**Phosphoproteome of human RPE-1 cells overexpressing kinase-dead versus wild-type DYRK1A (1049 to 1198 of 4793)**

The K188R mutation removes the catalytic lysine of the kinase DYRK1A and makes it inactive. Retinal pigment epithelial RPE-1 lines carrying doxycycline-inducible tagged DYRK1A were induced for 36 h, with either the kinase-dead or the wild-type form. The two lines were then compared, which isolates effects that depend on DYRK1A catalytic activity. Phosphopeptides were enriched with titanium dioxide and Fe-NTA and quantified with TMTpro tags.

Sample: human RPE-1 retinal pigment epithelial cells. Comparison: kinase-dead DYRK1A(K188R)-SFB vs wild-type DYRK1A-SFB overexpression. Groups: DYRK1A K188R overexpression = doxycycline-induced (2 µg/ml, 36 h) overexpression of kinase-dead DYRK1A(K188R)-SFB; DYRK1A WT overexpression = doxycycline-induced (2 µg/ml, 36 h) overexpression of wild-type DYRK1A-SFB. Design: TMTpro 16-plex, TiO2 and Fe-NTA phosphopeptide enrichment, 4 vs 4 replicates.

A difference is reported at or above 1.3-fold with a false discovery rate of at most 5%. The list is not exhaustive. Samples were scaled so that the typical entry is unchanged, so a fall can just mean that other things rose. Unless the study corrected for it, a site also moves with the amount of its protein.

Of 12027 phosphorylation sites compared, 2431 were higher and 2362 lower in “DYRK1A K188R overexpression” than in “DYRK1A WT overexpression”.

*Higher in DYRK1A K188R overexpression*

| symbol | residue | protein id | name | factor | consistent replicates |
| --- | --- | --- | --- | --- | --- |
| ADAT1 | S191 | Q9BUB4 | tRNA-specific adenosine deaminase 1 | 2.7-fold | 4/4 |
| IRF2BP2 | S131 | Q7Z5L9 | Interferon regulatory factor 2-binding protein 2 | 2.7-fold | 4/4 |
| ZNF318 | S501 | Q5VUA4 | Zinc finger protein 318 | 2.7-fold | 4/4 |
| NCAPD2 | T1339 | Q15021 | Condensin complex subunit 1 | 2.7-fold | 4/4 |
| TICRR | S1045 | Q7Z2Z1 | Treslin | 2.7-fold | 4/4 |
| NFATC2IP | S201 | Q8NCF5 | NFATC2-interacting protein | 2.7-fold | 4/4 |
| FOXK2 | S170 | Q01167 | Forkhead box protein K2 | 2.7-fold | 4/4 |
| MCM2 | S41 | P49736 | DNA replication licensing factor MCM2 | 2.7-fold | 4/4 |
| WAC | T482 | Q9BTA9 | WW domain-containing adapter protein with coiled-coil | 2.7-fold | 4/4 |
| UHRF1 | S287 | Q96T88 | E3 ubiquitin-protein ligase UHRF1 | 2.7-fold | 4/4 |
| INCENP | S148 | Q9NQS7 | Inner centromere protein | 2.7-fold | 4/4 |
| MCM4 | T19 | P33991 | DNA replication licensing factor MCM4 | 2.7-fold | 4/4 |
| SRFBP1 | S203 | Q8NEF9 | Serum response factor-binding protein 1 | 2.7-fold | 4/4 |
| DDX17 | S601 | A0A1W2PQ51 | Probable ATP-dependent RNA helicase DDX17 | 2.7-fold | 4/4 |
| NSD2 | S380 | O96028 | Histone-lysine N-methyltransferase NSD2 | 2.7-fold | 4/4 |
| ADD3 | S673 | Q9UEY8 | Gamma-adducin | 2.7-fold | 4/4 |
| USP1 | S292 | O94782 | Ubiquitin carboxyl-terminal hydrolase 1 | 2.7-fold | 4/4 |
| PAXX | S148 | Q9BUH6 | Protein PAXX | 2.7-fold | 4/4 |
| TCOF1 | T249 | Q13428 | Treacle protein | 2.7-fold | 4/4 |
| CDC42EP4 | S142 | Q9H3Q1 | Cdc42 effector protein 4 | 2.7-fold | 4/4 |
| CCDC9B | S392 | Q6ZUT6 | Coiled-coil domain-containing protein 9B | 2.7-fold | 4/4 |
| RIF1 | S1663 | Q5UIP0 | Telomere-associated protein RIF1 | 2.7-fold | 4/4 |
| KLC1 | S460 | Q07866 | Kinesin light chain 1 | 2.7-fold | 4/4 |
| NOPCHAP1 | S178 | Q8N5I9 | NOP protein chaperone 1 | 2.7-fold | 4/4 |
| VIM | S56 | P08670 | Vimentin | 2.7-fold | 4/4 |
| KANSL3 | S536 and/or S540 | Q9P2N6 | KAT8 regulatory NSL complex subunit 3 | 2.7-fold | 4/4 |
| CDCA2 | S936 | Q69YH5 | Cell division cycle-associated protein 2 | 2.7-fold | 4/4 |
| CENPF | S834 | P49454 | Centromere protein F | 2.7-fold | 4/4 |
| NUMA1 | S2031 | A0A087WY61 | Nuclear mitotic apparatus protein 1 | 2.7-fold | 4/4 |
| DBR1 | S514 | Q9UK59 | Lariat debranching enzyme | 2.7-fold | 4/4 |
| TRUB1 | S11 | Q8WWH5 | Pseudouridylate synthase TRUB1 | 2.7-fold | 4/4 |
| NDE1 | S282 | Q9NXR1 | Nuclear distribution protein nudE homolog 1 | 2.7-fold | 4/4 |
| TMPO | S265 | P42167 | Lamina-associated polypeptide 2, isoforms beta/gamma | 2.7-fold | 4/4 |
| USP36 | S546 | Q9P275 | Ubiquitin carboxyl-terminal hydrolase | 2.7-fold | 4/4 |
| DDX52 | S22 | Q9Y2R4 | Probable ATP-dependent RNA helicase DDX52 | 2.7-fold | 4/4 |
| NCAPG | S1015 | Q9BPX3 | Condensin complex subunit 3 | 2.7-fold | 4/4 |
| VIM | S55 | P08670 | Vimentin | 2.7-fold | 4/4 |
| RRP7A | S99 | Q9Y3A4 | Ribosomal RNA-processing protein 7 homolog A | 2.7-fold | 4/4 |
| HMGA1 | S36 | P17096 | High mobility group protein HMG-I/HMG-Y | 2.7-fold | 4/4 |
| KLF6 | S171 | Q99612 | Krueppel-like factor 6 | 2.7-fold | 4/4 |
| ZNF367 | Y307 | Q7RTV3 | Zinc finger protein 367 | 2.7-fold | 4/4 |
| HSPB1 | S15 | P04792 | Heat shock protein beta-1 | 2.7-fold | 4/4 |
| CENPF | S2911 | P49454 | Centromere protein F | 2.7-fold | 4/4 |
| SMARCAD1 | S152 | Q9H4L7 | SWI/SNF-related matrix-associated actin-dependent regulator of chromatin subfamily A containing DEAD/H box 1 | 2.7-fold | 4/4 |
| PCM1 | S537 | Q15154 | Pericentriolar material 1 protein | 2.7-fold | 4/4 |
| MELK | S505 | Q14680 | Maternal embryonic leucine zipper kinase | 2.7-fold | 4/4 |
| MCM2 | S381 | P49736 | DNA replication licensing factor MCM2 | 2.7-fold | 4/4 |
| ERCC6L | S1028 | Q2NKX8 | DNA excision repair protein ERCC-6-like | 2.7-fold | 4/4 |
| AHCTF1 | S2226 | Q8WYP5 | Protein ELYS | 2.7-fold | 4/4 |
| BRCA1 | S1524 | P38398 | Breast cancer type 1 susceptibility protein | 2.7-fold | 4/4 |
| GTF3C1 | S751 | Q12789 | General transcription factor 3C polypeptide 1 | 2.7-fold | 4/4 |
| RTF1 | S650 | Q92541 | RNA polymerase-associated protein RTF1 homolog | 2.7-fold | 4/4 |
| RSL1D1 | T465 | O76021 | Ribosomal L1 domain-containing protein 1 | 2.7-fold | 4/4 |
| ARHGAP11A | S868 | Q6P4F7 | Rho GTPase-activating protein 11A | 2.6-fold | 4/4 |
| AHNAK2 | S593 | Q8IVF2 | Protein AHNAK2 | 2.6-fold | 4/4 |
| SH3BP4 | S637 | Q9P0V3 | SH3 domain-binding protein 4 | 2.6-fold | 4/4 |
| SLX4IP | S396 | Q5VYV7 | Protein SLX4IP | 2.6-fold | 4/4 |
| MKI67 | T1111 | P46013 | Proliferation marker protein Ki-67 | 2.6-fold | 4/4 |
| CHAF1A | S951 | Q13111 | Chromatin assembly factor 1 subunit A | 2.6-fold | 4/4 |
| MKI67 | S579 | P46013 | Proliferation marker protein Ki-67 | 2.6-fold | 4/4 |
| KRTCAP2 | T124 | Q8N6L1 | Dolichyl-diphosphooligosaccharide--protein glycosyltransferase subunit KCP2 | 2.6-fold | 4/4 |
| MDC1 | T1425 | Q14676 | Mediator of DNA damage checkpoint protein 1 | 2.6-fold | 4/4 |
| ZNF609 | T746 | O15014 | Zinc finger protein 609 | 2.6-fold | 4/4 |
| ATAD2 | S1302 | Q6PL18 | ATPase family AAA domain-containing protein 2 | 2.6-fold | 4/4 |
| BAZ2A | S1783 | Q9UIF9 | Bromodomain adjacent to zinc finger domain protein 2A | 2.6-fold | 4/4 |
| NIFK | T279 | Q9BYG3 | MKI67 FHA domain-interacting nucleolar phosphoprotein | 2.6-fold | 4/4 |
| TMPO | S424 | P42166 | Lamina-associated polypeptide 2, isoform alpha | 2.6-fold | 4/4 |
| PPP1R14B | S32 | Q96C90 | Protein phosphatase 1 regulatory subunit 14B | 2.6-fold | 4/4 |
| CAP1 | S34 | Q01518 | Adenylyl cyclase-associated protein 1 | 2.6-fold | 4/4 |
| TFAP4 | S124 | Q01664 | Transcription factor AP-4 | 2.6-fold | 4/4 |
| KIF14 | S1044 | Q15058 | Kinesin-like protein KIF14 | 2.6-fold | 4/4 |
| CIT | S2026 | O14578 | Citron Rho-interacting kinase | 2.6-fold | 4/4 |
| DSN1 | S58 | Q9H410 | Kinetochore-associated protein DSN1 homolog | 2.6-fold | 4/4 |
| NIPBL | S350 | Q6KC79 | Nipped-B-like protein | 2.6-fold | 4/4 |
| TICRR | S1057 | Q7Z2Z1 | Treslin | 2.6-fold | 4/4 |

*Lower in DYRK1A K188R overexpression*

| symbol | site | accession | description | factor | consistent replicates |
| --- | --- | --- | --- | --- | --- |
| DBN1 | S342 | Q16643 | Drebrin | 2.2-fold | 4/4 |
| ACIN1 | T363 | Q9UKV3 | Apoptotic chromatin condensation inducer in the nucleus | 2.2-fold | 4/4 |
| USP34 | T3383 | Q70CQ2 | Ubiquitin carboxyl-terminal hydrolase 34 | 2.2-fold | 4/4 |
| PDLIM7 | T251 | Q9NR12 | PDZ and LIM domain protein 7 | 2.2-fold | 4/4 |
| CPEB4 | S99 | Q17RY0 | Cytoplasmic polyadenylation element-binding protein 4 | 2.2-fold | 4/4 |
| SYNPO | S685 | Q8N3V7 | Synaptopodin | 2.2-fold | 4/4 |
| LRP6 | S1490 | O75581 | Low-density lipoprotein receptor-related protein 6 | 2.2-fold | 4/4 |
| ZFP91-CNTF | S154 and/or S155 and/or T157 | A0A0A6YYC7 | E3 ubiquitin-protein ligase ZFP91 | 2.2-fold | 4/4 |
| DCTN2 | S320 | Q13561 | Dynactin subunit 2 | 2.2-fold | 4/4 |
| MAP1A | S1791 | P78559 | Microtubule-associated protein 1A | 2.2-fold | 4/4 |
| ARMCX3 | S61 | Q9UH62 | Armadillo repeat-containing X-linked protein 3 | 2.2-fold | 4/4 |
| SIM2 | S361 | Q14190 | Single-minded homolog 2 | 2.2-fold | 4/4 |
| SON | T1555 | P18583 | Protein SON | 2.2-fold | 4/4 |
| GATAD2A | T49 | Q86YP4 | Transcriptional repressor p66-alpha | 2.2-fold | 4/4 |
| SEPT7 | S404 | E7ES33 | Septin-7 | 2.2-fold | 4/4 |
| GCC2 | S236 | Q8IWJ2 | GRIP and coiled-coil domain-containing protein 2 | 2.2-fold | 4/4 |
| TLN1 | S981 | Q9Y490 | Talin-1 | 2.2-fold | 4/4 |
| CCNYL1 | S344 | Q8N7R7 | Cyclin-Y-like protein 1 | 2.2-fold | 4/4 |
| HIVEP3 | S2034 | Q5T1R4 | Transcription factor HIVEP3 | 2.2-fold | 4/4 |
| TJP1 | S968 | Q07157 | Tight junction protein ZO-1 | 2.2-fold | 4/4 |
| MYO1C | S916 | O00159 | Unconventional myosin-Ic | 2.2-fold | 4/4 |
| RNF11 | S14 | Q9Y3C5 | RING finger protein 11 | 2.2-fold | 4/4 |
| MYO7B | S1952 | Q6PIF6 | Unconventional myosin-VIIb | 2.2-fold | 4/4 |
| SYNGR2 | S3 | O43760 | Synaptogyrin-2 | 2.2-fold | 4/4 |
| LIMD1 | S277 | Q9UGP4 | LIM domain-containing protein 1 | 2.2-fold | 4/4 |
| MET | S990 | P08581 | Hepatocyte growth factor receptor | 2.2-fold | 4/4 |
| MPZL1 | Y263 | O95297 | Myelin protein zero-like protein 1 | 2.2-fold | 4/4 |
| TSSC4 | S321 | Q9Y5U2 | U5 small nuclear ribonucleoprotein TSSC4 | 2.2-fold | 4/4 |
| TSC22D3 | S122 | Q99576 | TSC22 domain family protein 3 | 2.2-fold | 4/4 |
| RRBP1 | S604 | Q9P2E9 | Ribosome-binding protein 1 | 2.2-fold | 4/4 |
| SLC2A10 | S527 | O95528 | Solute carrier family 2, facilitated glucose transporter member 10 | 2.2-fold | 4/4 |
| VIM | T336 | P08670 | Vimentin | 2.2-fold | 4/4 |
| MAST3 | S1201 | O60307 | Microtubule-associated serine/threonine-protein kinase 3 | 2.2-fold | 4/4 |
| SMARCA2 | S329 | P51531 | Probable global transcription activator SNF2L2 | 2.2-fold | 4/4 |
| FBXO38 | S740 | Q6PIJ6 | F-box only protein 38 | 2.2-fold | 4/4 |
| AKAP13 | T1149 | Q12802 | A-kinase anchor protein 13 | 2.2-fold | 4/4 |
| BICC1 | S766 | Q9H694 | Protein bicaudal C homolog 1 | 2.2-fold | 4/4 |
| MAP4K4 | T181 | O95819 | Mitogen-activated protein kinase kinase kinase kinase 4 | 2.2-fold | 4/4 |
| PALLD | S984 | Q8WX93 | Palladin | 2.2-fold | 4/4 |
| IFI6 | S125 | P09912 | Interferon alpha-inducible protein 6 | 2.2-fold | 4/4 |
| KRT18 | S42 | P05783 | Keratin, type I cytoskeletal 18 | 2.2-fold | 4/4 |
| NEXN | S564 | Q0ZGT2 | Nexilin | 2.2-fold | 4/4 |
| PRUNE2 | S597 | Q8WUY3 | Protein prune homolog 2 | 2.2-fold | 4/4 |
| MAP1B | S1376 | P46821 | Microtubule-associated protein 1B | 2.2-fold | 4/4 |
| CFL1 | S3 | P23528 | Cofilin-1 | 2.2-fold | 4/4 |
| UNC13B | S254 | O14795 | Protein unc-13 homolog B | 2.2-fold | 4/4 |
| RUSC2 | S574 | Q8N2Y8 | AP-4 complex accessory subunit RUSC2 | 2.2-fold | 4/4 |
| ARMCX3 | S67 | Q9UH62 | Armadillo repeat-containing X-linked protein 3 | 2.2-fold | 4/4 |
| MYO18A | S40 | Q92614 | Unconventional myosin-XVIIIa | 2.2-fold | 4/4 |
| SLC4A1AP | S412 | Q9BWU0 | Kanadaptin | 2.2-fold | 4/4 |
| VCL | T672 | P18206 | Vinculin | 2.2-fold | 4/4 |
| PLEKHO1 | S227 | Q53GL0 | Pleckstrin homology domain-containing family O member 1 | 2.2-fold | 4/4 |
| PID1 | S247 | Q7Z2X4 | PTB-containing, cubilin and LRP1-interacting protein | 2.2-fold | 4/4 |
| PEAK1 | S1374 | Q9H792 | Inactive tyrosine-protein kinase PEAK1 | 2.2-fold | 4/4 |
| CAMKK2 | S511 | Q96RR4 | Calcium/calmodulin-dependent protein kinase kinase 2 | 2.2-fold | 4/4 |
| NEXN | S226 | Q0ZGT2 | Nexilin | 2.2-fold | 4/4 |
| RALY | S135 | Q9UKM9 | RNA-binding protein Raly | 2.2-fold | 4/4 |
| IRF2BPL | S334 | Q9H1B7 | Probable E3 ubiquitin-protein ligase IRF2BPL | 2.2-fold | 4/4 |
| PRICKLE1 | S683 | Q96MT3 | Prickle-like protein 1 | 2.2-fold | 4/4 |
| DST | S2215 | Q03001 | Dystonin | 2.2-fold | 4/4 |
| ITPR1 | S1598 | Q14643 | Inositol 1,4,5-trisphosphate receptor type 1 | 2.2-fold | 4/4 |
| ZNF639 | S88 | Q9UID6 | Zinc finger protein 639 | 2.2-fold | 4/4 |
| TNS1 | Y1028 | Q9HBL0 | Tensin-1 | 2.2-fold | 4/4 |
| ANKRD17 | S2401 | O75179 | Ankyrin repeat domain-containing protein 17 | 2.2-fold | 4/4 |
| NSFL1C | S114 | Q9UNZ2 | NSFL1 cofactor p47 | 2.2-fold | 4/4 |
| ACTB | S14 | P60709 | Actin, cytoplasmic 1 | 2.2-fold | 4/4 |
| PTPRK | S835 | Q15262 | Receptor-type tyrosine-protein phosphatase kappa | 2.2-fold | 4/4 |
| TMEM179B | S205 | Q7Z7N9 | Transmembrane protein 179B | 2.2-fold | 4/4 |
| CDK18 | S132 | Q07002 | Cyclin-dependent kinase 18 | 2.2-fold | 4/4 |
| TFRC | S34 | P02786 | Transferrin receptor protein 1 | 2.2-fold | 4/4 |
| YTHDC2 | S1267 | Q9H6S0 | 3'-5' RNA helicase YTHDC2 | 2.2-fold | 4/4 |
| PARD3B | S656 | A0A087WZG6 | Partitioning defective 3 homolog B | 2.2-fold | 4/4 |
| FLNA | S1734 | P21333 | Filamin-A | 2.2-fold | 4/4 |
| CDK18 | S74 | Q07002 | Cyclin-dependent kinase 18 | 2.2-fold | 4/4 |
| MTX3 | S311 | Q5HYI7 | Metaxin-3 | 2.2-fold | 4/4 |